== CgPICR_006396 HADHB, Cricetulus griseus ==

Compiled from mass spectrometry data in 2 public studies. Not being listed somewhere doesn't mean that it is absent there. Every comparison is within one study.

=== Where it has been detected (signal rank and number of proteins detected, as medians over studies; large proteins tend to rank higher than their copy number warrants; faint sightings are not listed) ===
  CHO cells	no. 520 of 1100 (1 study)
  V79 cells	no. 780 of 2200 (1 study)

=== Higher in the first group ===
  concentrated feed (hyperosmolality) vs control medium addition, day 6 — CHO DP-12 cells in fed-batch suspension culture, day 6 — 2.2-fold (n=4)
  concentrated feed (hyperosmolality) vs control medium addition, day 8 — CHO DP-12 cells in fed-batch suspension culture, day 8 — 1.6-fold (n=4)